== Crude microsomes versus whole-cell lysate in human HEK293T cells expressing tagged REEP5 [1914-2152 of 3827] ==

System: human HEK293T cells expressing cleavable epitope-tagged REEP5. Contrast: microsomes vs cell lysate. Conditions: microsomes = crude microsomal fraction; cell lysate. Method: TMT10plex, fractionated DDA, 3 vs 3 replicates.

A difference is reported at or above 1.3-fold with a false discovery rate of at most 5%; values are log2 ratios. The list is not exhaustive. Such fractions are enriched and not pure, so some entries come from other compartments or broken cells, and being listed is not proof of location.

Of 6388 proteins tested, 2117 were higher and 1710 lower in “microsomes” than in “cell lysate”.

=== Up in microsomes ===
* SPOP – Speckle-type POZ protein [+1.1, 3/3 agree, q=0.002]
* POGLUT2 – Protein O-glucosyltransferase 2 [+1.1, 3/3 agree, q=0.003]
* RABGGTB – Geranylgeranyl transferase type-2 subunit beta [+1.1, 3/3 agree, q=0.003]
* HLA-A – HLA class I histocompatibility antigen, A alpha chain [+1.1, 3/3 agree, q=0.002]
* ABCG2 – Broad substrate specificity ATP-binding cassette transporter ABCG2 [+1.1, 3/3 agree, q=0.008]
* FBN2 – Fibrillin-2 [+1.1, 3/3 agree, q=0.002]
* LAMTOR1 – Ragulator complex protein LAMTOR1 [+1.1, 3/3 agree, q=0.002]
* ELMOD2 – ELMO domain-containing protein 2 [+1.1, 3/3 agree, q=0.003]
* TM9SF1 – Transmembrane 9 superfamily member 1 [+1.1, 3/3 agree, q=0.005]
* MFAP3 – Microfibril-associated glycoprotein 3 [+1.1, 3/3 agree, q=0.003]
* RHOG – Rho-related GTP-binding protein RhoG [+1.1, 3/3 agree, q=0.004]
* SCARA3 – Scavenger receptor class A member 3 [+1.1, 3/3 agree, q=0.002]
* RELT – Tumor necrosis factor receptor superfamily member 19L [+1.1, 3/3 agree, q=0.003]
* CLK1 – Dual specificity protein kinase CLK1 [+1.1, 3/3 agree, q=0.004]
* TMPPE – Transmembrane protein with metallophosphoesterase domain [+1.1, 3/3 agree, q=0.001]
* DNAJC10 – DnaJ homolog subfamily C member 10 [+1.1, 3/3 agree, q=0.002]
* SQLE – Squalene monooxygenase [+1.1, 3/3 agree, q=0.004]
* XPR1 – Solute carrier family 53 member 1 [+1.1, 3/3 agree, q=0.01]
* ITGA5 – Integrin alpha-5 [+1.1, 3/3 agree, q=0.05]
* LPCAT4 – Lysophospholipid acyltransferase LPCAT4 [+1.1, 3/3 agree, q=0.002]
* NOL9 – Polynucleotide 5'-hydroxyl-kinase NOL9 [+1.1, 3/3 agree, q=0.002]
* CRNKL1 – Crooked neck-like protein 1 [+1.1, 3/3 agree, q=0.005]
* NPAT – Protein NPAT [+1.1, 3/3 agree, q=0.01]
* TMTC2 – Protein O-mannosyl-transferase TMTC2 [+1.1, 3/3 agree, q=0.009]
* TMEM237 – Transmembrane protein 237 [+1.1, 3/3 agree, q=0.003]
* NLE1 – Notchless protein homolog 1 [+1.1, 3/3 agree, q=0.005]
* RAB34 – Ras-related protein Rab-34 [+1.1, 3/3 agree, q=0.002]
* CTCF – Transcriptional repressor CTCF [+1.1, 3/3 agree, q=0.006]
* SLC4A1AP – Kanadaptin [+1.1, 3/3 agree, q=0.004]
* LRFN1 – Leucine-rich repeat and fibronectin type III domain-containing protein 1 [+1.1, 3/3 agree, q=0.003]
* MAK16 – Protein MAK16 homolog [+1.1, 3/3 agree, q=0.005]
* HSD17B7 – 3-keto-steroid reductase/17-beta-hydroxysteroid dehydrogenase 7 [+1.1, 3/3 agree, q=0.002]
* CAT – Catalase [+1.1, 3/3 agree, q=0.002]
* GALNT14 – Polypeptide N-acetylgalactosaminyltransferase 14 [+1.1, 3/3 agree, q=0.003]
* ATL2 – Atlastin-2 [+1.1, 3/3 agree, q=0.002]
* VAMP7 – Vesicle-associated membrane protein 7 [+1.1, 3/3 agree, q=0.002]
* JAM3 – Junctional adhesion molecule C [+1.1, 3/3 agree, q=0.02]
* NCEH1 – Neutral cholesterol ester hydrolase 1 [+1.1, 3/3 agree, q=0.003]
* GJA1 – Gap junction alpha-1 protein [+1.1, 3/3 agree, q=0.007]
* VANGL1 – Vang-like protein 1 [+1.1, 3/3 agree, q=0.006]
* HMGB2 – High mobility group protein B2 [+1.1, 3/3 agree, q=0.002]
* TMEM97 – Sigma intracellular receptor 2 [+1.1, 3/3 agree, q=0.01]
* PLAT – Tissue-type plasminogen activator [+1.1, 3/3 agree, q=0.002]
* MCAM – Cell surface glycoprotein MUC18 [+1.1, 3/3 agree, q=0.01]
* HNRNPDL – Heterogeneous nuclear ribonucleoprotein D-like [+1.1, 3/3 agree, q=0.01]
* REEP5_bait [+1.1, 3/3 agree, q=0.005]
* IGSF8 – Immunoglobulin superfamily member 8 [+1.1, 3/3 agree, q=0.004]
* PDZD8 – PDZ domain-containing protein 8 [+1.1, 3/3 agree, q=0.001]
* AMFR – E3 ubiquitin-protein ligase AMFR [+1.1, 3/3 agree, q=0.001]
* FAM234A – Protein FAM234A [+1.1, 3/3 agree, q=0.02]
* SERPINH1 – Serpin H1 [+1.1, 3/3 agree, q=0.002]
* ILF3 – Interleukin enhancer-binding factor 3 [+1.1, 3/3 agree, q=0.01]
* LOXL2 – Lysyl oxidase homolog 2 [+1.1, 3/3 agree, q=0.0009]
* RPLP2 – Large ribosomal subunit protein P2 [+1.1, 3/3 agree, q=0.03]
* DKC1 – H/ACA ribonucleoprotein complex subunit DKC1 [+1.1, 3/3 agree, q=0.02]
* LRIG1 – Leucine-rich repeats and immunoglobulin-like domains protein 1 [+1.1, 3/3 agree, q=0.002]
* PGRMC1 – Membrane-associated progesterone receptor component 1 [+1.1, 3/3 agree, q=0.002]
* ATP7B – Copper-transporting ATPase 2 [+1.1, 3/3 agree, q=0.001]
* GET3 – ATPase GET3 [+1.1, 3/3 agree, q=0.002]
* GEMIN5 – Gem-associated protein 5 [+1.1, 3/3 agree, q=0.001]
* DICER1 – Endoribonuclease Dicer [+1.1, 3/3 agree, q=0.006]
* ATP13A1 – Endoplasmic reticulum transmembrane helix translocase [+1.1, 3/3 agree, q=0.002]
* RRP12 – RRP12-like protein [+1.1, 3/3 agree, q=0.006]
* MFSD8 – Major facilitator superfamily domain-containing protein 8 [+1.1, 3/3 agree, q=0.004]
* KRT8 – Keratin, type II cytoskeletal 8 [+1.1, 3/3 agree, q=0.02]
* CYB5R3 – NADH-cytochrome b5 reductase 3 [+1.1, 3/3 agree, q=0.004]
* IFNGR1 – Interferon gamma receptor 1 [+1.1, 3/3 agree, q=0.001]
* SLC1A3 – Excitatory amino acid transporter 1 [+1.1, 3/3 agree, q=0.002]
* GXYLT2 – Glucoside xylosyltransferase 2 [+1.1, 3/3 agree, q=0.01]
* GPAA1 – GPI-anchor transamidase component GPAA1 [+1.1, 3/3 agree, q=0.003]
* AAAS – Aladin [+1.1, 3/3 agree, q=0.002]
* TEX2 – Testis-expressed protein 2 [+1.1, 3/3 agree, q=0.002]
* PSEN1 – Presenilin-1 [+1.1, 3/3 agree, q=0.02]
* SEMA4B – Semaphorin-4B [+1.1, 3/3 agree, q=0.001]
* TOR1AIP2 – Torsin-1A-interacting protein 2 [+1.1, 3/3 agree, q=0.005]
* XXYLT1 – Xyloside xylosyltransferase 1 [+1.1, 3/3 agree, q=0.002]
* ENPP1 – Ectonucleotide pyrophosphatase/phosphodiesterase family member 1 [+1.1, 3/3 agree, q=0.002]
* EPHA2 – Ephrin type-A receptor 2 [+1.1, 3/3 agree, q=0.02]
* VAPA – Vesicle-associated membrane protein-associated protein A [+1.1, 3/3 agree, q=0.003]
* NCR3LG1 – Natural cytotoxicity triggering receptor 3 ligand 1 [+1.1, 3/3 agree, q=0.02]
* PNPLA6 – Patatin-like phospholipase domain-containing protein 6 [+1.1, 3/3 agree, q=0.002]
* SLCO4A1 – Solute carrier organic anion transporter family member 4A1 [+1.1, 3/3 agree, q=0.002]
* ZNF354B – Zinc finger protein 354B [+1.1, 3/3 agree, q=0.003]
* DCBLD1 – Discoidin, CUB and LCCL domain-containing protein 1 [+1.1, 3/3 agree, q=0.002]
* EIF2AK3 – Eukaryotic translation initiation factor 2-alpha kinase 3 [+1.1, 3/3 agree, q=0.002]
* ATP6AP1 – V-type proton ATPase subunit S1 [+1.1, 3/3 agree, q=0.002]
* POFUT2 – GDP-fucose protein O-fucosyltransferase 2 [+1.1, 3/3 agree, q=0.007]
* LAMTOR3 – Ragulator complex protein LAMTOR3 [+1.1, 3/3 agree, q=0.002]
* SUMF1 – Formylglycine-generating enzyme [+1.1, 3/3 agree, q=0.01]
* UBXN4 – UBX domain-containing protein 4 [+1.1, 3/3 agree, q=0.002]
* AKAP8L – A-kinase anchor protein 8-like [+1.1, 3/3 agree, q=0.008]
* DHX35 – Probable ATP-dependent RNA helicase DHX35 [+1.1, 3/3 agree, q=0.003]
* PES1 – Pescadillo homolog [+1.1, 3/3 agree, q=0.01]
* PIGQ – Phosphatidylinositol N-acetylglucosaminyltransferase subunit Q [+1.1, 3/3 agree, q=0.002]
* STRBP – Spermatid perinuclear RNA-binding protein [+1.1, 3/3 agree, q=0.006]
* TPST1 – Protein-tyrosine sulfotransferase 1 [+1.1, 3/3 agree, q=0.003]
* LARP1B – La-related protein 1B [+1.1, 3/3 agree, q=0.003]
* RNF170 – E3 ubiquitin-protein ligase RNF170 [+1.1, 3/3 agree, q=0.002]
* HNRNPH3 – Heterogeneous nuclear ribonucleoprotein H3 [+1.1, 3/3 agree, q=0.02]
* ELAVL1 – ELAV-like protein 1 [+1.1, 3/3 agree, q=0.02]
* DGKD – Diacylglycerol kinase delta [+1.1, 3/3 agree, q=0.01]
* DHRS7B – Dehydrogenase/reductase SDR family member 7B [+1.1, 3/3 agree, q=0.005]
* ABHD12 – Lysophosphatidylserine lipase ABHD12 [+1.1, 3/3 agree, q=0.007]
* MARCKS – Myristoylated alanine-rich C-kinase substrate [+1.1, 3/3 agree, q=0.003]
* LSR – Lipolysis-stimulated lipoprotein receptor [+1.1, 3/3 agree, q=0.01]
* GPR155 – Lysosomal cholesterol signaling protein [+1.1, 3/3 agree, q=0.002]
* ROBO2 – Roundabout homolog 2 [+1.1, 3/3 agree, q=0.003]
* SPON1 – Spondin-1 [+1.1, 3/3 agree, q=0.002]
* HSPA13 – Heat shock 70 kDa protein 13 [+1.1, 3/3 agree, q=0.002]
* RTN4 – Reticulon-4 [+1.1, 3/3 agree, q=0.003]
* GBF1 – Golgi-specific brefeldin A-resistance guanine nucleotide exchange factor 1 [+1.1, 3/3 agree, q=0.001]
* SLC47A1 – Multidrug and toxin extrusion protein 1 [+1.1, 3/3 agree, q=0.008]
* PDIA5 – Protein disulfide-isomerase A5 [+1.1, 3/3 agree, q=0.01]
* MYO1C – Unconventional myosin-Ic [+1.1, 3/3 agree, q=0.01]
* C6orf47 – Uncharacterized protein C6orf47 [+1.1, 3/3 agree, q=0.002]
* ERN1 – Serine/threonine-protein kinase/endoribonuclease IRE1 [+1.1, 3/3 agree, q=0.004]
* NPC1 – NPC intracellular cholesterol transporter 1 [+1.1, 3/3 agree, q=0.003]
* TMEM185B – Transmembrane protein 185B [+1.1, 3/3 agree, q=0.003]
* TMEM131 – Transmembrane protein 131 [+1.1, 3/3 agree, q=0.003]

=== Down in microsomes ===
* TRIP10 – Cdc42-interacting protein 4 [-0.6, 3/3 agree, q=0.004]
* MADD – MAP kinase-activating death domain protein [-0.6, 3/3 agree, q=0.005]
* NUDCD2 – NudC domain-containing protein 2 [-0.6, 3/3 agree, q=0.01]
* NUDT15 – Nucleotide triphosphate diphosphatase NUDT15 [-0.6, 3/3 agree, q=0.01]
* HOMEZ – Homeobox and leucine zipper protein Homez [-0.6, 3/3 agree, q=0.004]
* CAPN1 – Calpain-1 catalytic subunit [-0.6, 3/3 agree, q=0.01]
* MRPS17 – Small ribosomal subunit protein uS17m [-0.6, 3/3 agree, q=0.004]
* MAPK12 – Mitogen-activated protein kinase 12 [-0.6, 3/3 agree, q=0.007]
* RSRC1 – Serine/Arginine-related protein 53 [-0.6, 3/3 agree, q=0.003]
* NEK1 – Serine/threonine-protein kinase Nek1 [-0.6, 3/3 agree, q=0.008]
* WRNIP1 – ATPase WRNIP1 [-0.6, 3/3 agree, q=0.007]
* FKBP1A – Peptidyl-prolyl cis-trans isomerase FKBP1A [-0.6, 3/3 agree, q=0.006]
* ADI1 – Acireductone dioxygenase [-0.6, 3/3 agree, q=0.02]
* PPP3CB – Serine/threonine-protein phosphatase 2B catalytic subunit beta isoform [-0.6, 3/3 agree, q=0.003]
* AMOTL2 – Angiomotin-like protein 2 [-0.6, 3/3 agree, q=0.04]
* RAD54B – DNA repair and recombination protein RAD54B [-0.6, 3/3 agree, q=0.004]
* JMJD6 – Bifunctional arginine demethylase and lysyl-hydroxylase JMJD6 [-0.6, 3/3 agree, q=0.005]
* TRAPPC2L – Trafficking protein particle complex subunit 2-like protein [-0.6, 3/3 agree, q=0.006]
* FANCD2 – Fanconi anemia group D2 protein [-0.6, 3/3 agree, q=0.007]
* HSPA14 – Heat shock 70 kDa protein 14 [-0.6, 3/3 agree, q=0.004]
* NSMCE2 – E3 SUMO-protein ligase NSE2 [-0.6, 3/3 agree, q=0.003]
* PIP5K1C – Phosphatidylinositol 4-phosphate 5-kinase type-1 gamma [-0.6, 3/3 agree, q=0.006]
* PARVA – Alpha-parvin [-0.6, 3/3 agree, q=0.009]
* UBAP2L – Ubiquitin-associated protein 2-like [-0.6, 3/3 agree, q=0.004]
* NUDT3 – Diphosphoinositol polyphosphate phosphohydrolase 1 [-0.6, 3/3 agree, q=0.02]
* DTNBP1 – Dysbindin [-0.6, 3/3 agree, q=0.004]
* SESTD1 – SEC14 domain and spectrin repeat-containing protein 1 [-0.6, 3/3 agree, q=0.007]
* YWHAZ – 14-3-3 protein zeta/delta [-0.6, 3/3 agree, q=0.01]
* PPP1R10 – Serine/threonine-protein phosphatase 1 regulatory subunit 10 [-0.6, 3/3 agree, q=0.005]
* ZNF503 – Zinc finger protein 503 [-0.6, 3/3 agree, q=0.007]
* NCOA2 – Nuclear receptor coactivator 2 [-0.6, 3/3 agree, q=0.02]
* DDHD2 – Triacylglycerol hydrolase DDHD2 [-0.6, 3/3 agree, q=0.04]
* MSH3 – DNA mismatch repair protein Msh3 [-0.6, 3/3 agree, q=0.003]
* EML4 – Echinoderm microtubule-associated protein-like 4 [-0.6, 3/3 agree, q=0.006]
* USP3 – Ubiquitin carboxyl-terminal hydrolase 3 [-0.6, 3/3 agree, q=0.003]
* ZC3H7A – Zinc finger CCCH domain-containing protein 7A [-0.6, 3/3 agree, q=0.02]
* OTUD6B – Deubiquitinase OTUD6B [-0.6, 3/3 agree, q=0.003]
* CTBP1 – C-terminal-binding protein 1 [-0.6, 3/3 agree, q=0.006]
* PPFIA3 – Liprin-alpha-3 [-0.6, 3/3 agree, q=0.003]
* BAIAP2L1 – BAR/IMD domain-containing adapter protein 2-like 1 [-0.6, 3/3 agree, q=0.003]
* BACH1 – Transcription regulator protein BACH1 [-0.6, 3/3 agree, q=0.007]
* TRIM3 – Tripartite motif-containing protein 3 [-0.6, 3/3 agree, q=0.01]
* ADD2 – Beta-adducin [-0.6, 3/3 agree, q=0.006]
* PHF3 – PHD finger protein 3 [-0.6, 3/3 agree, q=0.01]
* GMNN – Geminin [-0.6, 3/3 agree, q=0.003]
* DDX39A – ATP-dependent RNA helicase DDX39A [-0.6, 3/3 agree, q=0.007]
* UBE2O – (E3-independent) E2 ubiquitin-conjugating enzyme [-0.6, 3/3 agree, q=0.03]
* ANK3 – Ankyrin-3 [-0.6, 3/3 agree, q=0.004]
* TTF2 – Transcription termination factor 2 [-0.6, 3/3 agree, q=0.004]
* SPTBN2 – Spectrin beta chain, non-erythrocytic 2 [-0.6, 3/3 agree, q=0.02]
* ELAC2 – Zinc phosphodiesterase ELAC protein 2 [-0.6, 3/3 agree, q=0.003]
* LSM1 – U6 snRNA-associated Sm-like protein LSm1 [-0.6, 3/3 agree, q=0.004]
* AGGF1 – Angiogenic factor with G patch and FHA domains 1 [-0.6, 3/3 agree, q=0.004]
* QNG1 – Queuosine 5'-phosphate N-glycosylase/hydrolase [-0.6, 3/3 agree, q=0.01]
* AARS1 – Alanine--tRNA ligase, cytoplasmic [-0.6, 3/3 agree, q=0.01]
* PDE12 – 2',5'-phosphodiesterase 12 [-0.6, 3/3 agree, q=0.01]
* CSTF3 – Cleavage stimulation factor subunit 3 [-0.6, 3/3 agree, q=0.005]
* DDX39B – Spliceosome RNA helicase DDX39B [-0.6, 3/3 agree, q=0.007]
* DNAAF2 – Protein kintoun [-0.6, 3/3 agree, q=0.004]
* NAE1 – NEDD8-activating enzyme E1 regulatory subunit [-0.6, 3/3 agree, q=0.007]
* MAPK14 – Mitogen-activated protein kinase 14 [-0.6, 3/3 agree, q=0.008]
* YWHAB – 14-3-3 protein beta/alpha [-0.6, 3/3 agree, q=0.01]
* CDK11A – Cyclin-dependent kinase 11A [-0.6, 3/3 agree, q=0.007]
* HEATR6 – HEAT repeat-containing protein 6 [-0.6, 3/3 agree, q=0.003]
* PGAM1 – Phosphoglycerate mutase 1 [-0.6, 3/3 agree, q=0.02]
* HEATR5B – HEAT repeat-containing protein 5B [-0.6, 3/3 agree, q=0.02]
* MIER3 – Mesoderm induction early response protein 3 [-0.6, 3/3 agree, q=0.009]
* SGTA – Small glutamine-rich tetratricopeptide repeat-containing protein alpha [-0.6, 3/3 agree, q=0.003]
* NAMPT – Nicotinamide phosphoribosyltransferase [-0.6, 3/3 agree, q=0.01]
* TRIM11 – E3 ubiquitin-protein ligase TRIM11 [-0.6, 3/3 agree, q=0.007]
* DHODH – Dihydroorotate dehydrogenase (quinone), mitochondrial [-0.6, 3/3 agree, q=0.04]
* KLHL11 – Kelch-like protein 11 [-0.6, 3/3 agree, q=0.007]
* PPP1R12A – Protein phosphatase 1 regulatory subunit 12A [-0.6, 3/3 agree, q=0.006]
* MAP2K2 – Dual specificity mitogen-activated protein kinase kinase 2 [-0.6, 3/3 agree, q=0.02]
* GLRX5 – Glutaredoxin-related protein 5, mitochondrial [-0.6, 3/3 agree, q=0.006]
* CERT1 – Ceramide transfer protein [-0.6, 3/3 agree, q=0.008]
* FEM1A – Protein fem-1 homolog A [-0.6, 3/3 agree, q=0.007]
* ERCC4 – DNA repair endonuclease XPF [-0.6, 3/3 agree, q=0.004]
* CENPF – Centromere protein F [-0.6, 3/3 agree, q=0.006]
* ZBTB10 – Zinc finger and BTB domain-containing protein 10 [-0.6, 3/3 agree, q=0.003]
* ABR – Active breakpoint cluster region-related protein [-0.6, 3/3 agree, q=0.01]
* ARID4B – AT-rich interactive domain-containing protein 4B [-0.6, 3/3 agree, q=0.006]
* PALM2AKAP2 – PALM2-AKAP2 fusion protein [-0.6, 3/3 agree, q=0.004]
* TRMT13 – tRNA:m(4)X modification enzyme TRM13 homolog [-0.6, 3/3 agree, q=0.004]
* U2AF2 – Splicing factor U2AF 65 kDa subunit [-0.6, 3/3 agree, q=0.004]
* ATAD3C – ATPase family AAA domain-containing protein 3C [-0.6, 3/3 agree, q=0.02]
* CCDC85C – Coiled-coil domain-containing protein 85C [-0.6, 3/3 agree, q=0.02]
* UBE2K – Ubiquitin-conjugating enzyme E2 K [-0.6, 3/3 agree, q=0.01]
* ECHDC1 – Ethylmalonyl-CoA decarboxylase [-0.6, 3/3 agree, q=0.005]
* CDK11B – Cyclin-dependent kinase 11B [-0.6, 3/3 agree, q=0.008]
* KIF2A – Kinesin-like protein KIF2A [-0.6, 3/3 agree, q=0.004]
* STK26 – Serine/threonine-protein kinase 26 [-0.6, 3/3 agree, q=0.004]
* EEF1AKMT4 – EEF1A lysine methyltransferase 4 [-0.6, 3/3 agree, q=0.01]
* PPP3CA – Protein phosphatase 3 catalytic subunit alpha [-0.6, 3/3 agree, q=0.008]
* RCOR1 – REST corepressor 1 [-0.6, 3/3 agree, q=0.005]
* CDKN2AIPNL – CDKN2AIP N-terminal-like protein [-0.6, 3/3 agree, q=0.008]
* NCAPH – Condensin complex subunit 2 [-0.6, 3/3 agree, q=0.007]
* TRIM24 – Transcription intermediary factor 1-alpha [-0.6, 3/3 agree, q=0.04]
* ABCF1 – ATP-binding cassette sub-family F member 1 [-0.6, 3/3 agree, q=0.003]
* LRBA – Lipopolysaccharide-responsive and beige-like anchor protein [-0.6, 3/3 agree, q=0.006]
* PI4KB – Phosphatidylinositol 4-kinase beta [-0.6, 3/3 agree, q=0.02]
* VPS53 – Vacuolar protein sorting-associated protein 53 homolog [-0.6, 3/3 agree, q=0.006]
* CLASRP – CLK4-associating serine/arginine rich protein [-0.6, 3/3 agree, q=0.004]
* FHIP2A – FHF complex subunit HOOK interacting protein 2A [-0.6, 3/3 agree, q=0.01]
* UBE2M – NEDD8-conjugating enzyme Ubc12 [-0.6, 3/3 agree, q=0.008]
* QRICH1 – Transcriptional regulator QRICH1 [-0.6, 3/3 agree, q=0.007]
* FBXO3 – F-box only protein 3 [-0.6, 3/3 agree, q=0.006]
* MAPRE2 – Microtubule-associated protein RP/EB family member 2 [-0.6, 3/3 agree, q=0.009]
* PAIP1 – Polyadenylate-binding protein-interacting protein 1 [-0.6, 3/3 agree, q=0.01]
* KIFAP3 – Kinesin-associated protein 3 [-0.6, 3/3 agree, q=0.007]
* OXSR1 – Serine/threonine-protein kinase OSR1 [-0.6, 3/3 agree, q=0.01]
* MAP2K5 – Dual specificity mitogen-activated protein kinase kinase 5 [-0.6, 3/3 agree, q=0.005]
* ADD3 – Gamma-adducin [-0.6, 3/3 agree, q=0.01]
* STK10 – Serine/threonine-protein kinase 10 [-0.6, 3/3 agree, q=0.005]
* GOPC – Golgi-associated PDZ and coiled-coil motif-containing protein [-0.6, 3/3 agree, q=0.01]
* SMS – Spermine synthase [-0.6, 3/3 agree, q=0.003]
* WARS1 – Tryptophan--tRNA ligase, cytoplasmic [-0.6, 3/3 agree, q=0.01]
* SRSF11 – Serine/arginine-rich splicing factor 11 [-0.6, 3/3 agree, q=0.006]
* SRRT – Serrate RNA effector molecule homolog [-0.6, 3/3 agree, q=0.01]
* NUB1 – NEDD8 ultimate buster 1 [-0.6, 3/3 agree, q=0.005]